Title: Arabidopsis thaliana RPS17 Small ribosomal subunit protein uS17c

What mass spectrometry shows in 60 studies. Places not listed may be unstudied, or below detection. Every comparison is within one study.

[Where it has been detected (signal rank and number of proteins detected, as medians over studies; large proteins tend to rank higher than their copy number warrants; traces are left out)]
- whole plant; no. 370 of 4600 (5 studies, 110 to 700)
- shoot; no. 420 of 4400 (5 studies, 78 to 3600)
- rosette; no. 420 of 3100 (4 studies, 270 to 660)
- seedling; no. 490 of 3900 (16 studies, middle half 380 to 890)
- leaf; no. 440 of 2500 (15 studies, middle half 360 to 710)
- seed; no. 1700 of 7800 (1 study)
- mature pollen; no. 1300 of 3700 (1 study)
- cultured cells; no. 1400 of 2800 (1 study)
- root; no. 2600 of 4800 (1 study)
- leaf epidermis (Arabidopsis thaliana with Fusarium graminearum); no. 2200 of 3600 (1 study)
- cell suspension culture; no. 3000 of 4800 (1 study)

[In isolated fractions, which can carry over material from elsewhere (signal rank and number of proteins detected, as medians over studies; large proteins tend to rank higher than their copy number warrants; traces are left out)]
- seed, polysomes; no. 330 of 5300 (1 study)
- leaf, thylakoid membranes; no. 180 of 1100 (3 studies, 180 to 280)
- leaf, thylakoid BN-PAGE band 1; no. 130 of 460 (1 study)
- seed, monosomes; no. 610 of 6300 (1 study)
- leaf, membranes; no. 400 of 2600 (1 study)
- shoot, thylakoids; no. 470 of 2600 (1 study)
- chloroplasts; no. 1100 of 3700 (1 study)

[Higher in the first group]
- seeds of Arabidopsis thaliana Col-0 | 72 h vs 48 h after imbibition | 2.7-fold (n=3)
- seeds of Arabidopsis thaliana accession Cvi-0 | imbibed (48 h) vs after-ripened seeds, monosomal fraction | 2.1-fold (n=3)
- seedlings of Arabidopsis thaliana Col-0 | clpc1 mutant vs wild type | 1.8-fold (n=3)
- whole seedlings of Arabidopsis thaliana Col-0 grown 3 days in the dark | 24 h white light vs 0 h (etiolated) | 2.4-fold (n=3)
- whole seedlings of Arabidopsis thaliana Col-0 grown 3 days in the dark | 48 h white light vs 0 h (etiolated) | 3.3-fold (n=3)
- whole seedlings of Arabidopsis thaliana Col-0 grown 3 days in the dark | 72 h white light vs 0 h (etiolated) | 4.2-fold (n=3)
- whole seedlings of Arabidopsis thaliana Col-0 grown 3 days in the dark | 96 h white light vs 0 h (etiolated) | 4.3-fold (n=3)
- Arabidopsis thaliana cell suspension cultures | light-grown vs dark-grown | 2.1-fold (n=4)

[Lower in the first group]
- rosette leaves of hydroponically grown Arabidopsis thaliana Col-0 plants | iron deficiency vs control | 1.6-fold (n=4)
- rosette leaves of hydroponically grown Arabidopsis thaliana Col-0 plants | simultaneous copper and iron deficiency vs control | 2-fold (n=4)
- seeds of Arabidopsis thaliana accession Cvi-0 vs seeds of Arabidopsis thaliana accession Col-0 | Cvi-0 vs Col-0, imbibed seeds, monosomal fraction | 7.7-fold (n=3)
- 3-day-old Arabidopsis thaliana seedlings | bpg2-2 mutant vs wild type | 3.8-fold (n=3)
- 3-day-old Arabidopsis thaliana seedlings | heterozygous uS10c deletion vs wild type | 1.5-fold (n=3)
- 3-day-old Arabidopsis thaliana seedlings | bpg2 mutant with heterozygous uS10c deletion vs wild type | 6.6-fold (n=3)
- 6-day-old Arabidopsis thaliana Col-0 seedlings | lincomycin vs untreated, in Col-0 | 100-fold (n=3)
- 6-day-old Arabidopsis thaliana gun1-102 mutant seedlings | lincomycin vs untreated, in gun1-102 mutant | 84-fold (n=3)
- whole Arabidopsis thaliana plants | var1-1 mutant vs wild type, under cold stress at 12 °C | 2.4-fold (n=3)
- Arabidopsis thaliana Col-0 plants | nitrogen starvation vs control with nitrogen | 1.5-fold (n=4)
- Arabidopsis thaliana plants | nitrogen starvation vs control with nitrogen, in atg5 knockout | 2.7-fold (n=4)
- Arabidopsis thaliana plants | nitrogen starvation vs control with nitrogen, in atg7 knockout | 2.6-fold (n=4)
- Arabidopsis thaliana plants | nitrogen starvation vs control with nitrogen, in atg8 nine-gene mutant | 2.1-fold (n=4)

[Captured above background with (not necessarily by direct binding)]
- anti-GFP pull-downs from leaves of adult Arabidopsis thaliana plants inoculated with Pseudomonas syringae pv. tomato DC3000 hrcC- | YFP-RH3 pull-down vs untransformed control, Pst DC3000 hrcC- inoculated | 5-fold (n=3)
- streptavidin pull-downs of biotinylated proteins from Arabidopsis thaliana seedlings expressing TurboID | ERC1-TurboID pull-down vs TurboID alone | 3.2-fold (n=3)
- streptavidin pull-downs from 7-day-old Arabidopsis thaliana seedlings expressing TurboID-Venus-ROP6 vs streptavidin pull-downs from 7-day-old Arabidopsis thaliana seedlings expressing TurboID-YFP | TurboID-ROP6 pull-down vs TurboID-YFP alone, both IAA-treated | 3.9-fold (n=3)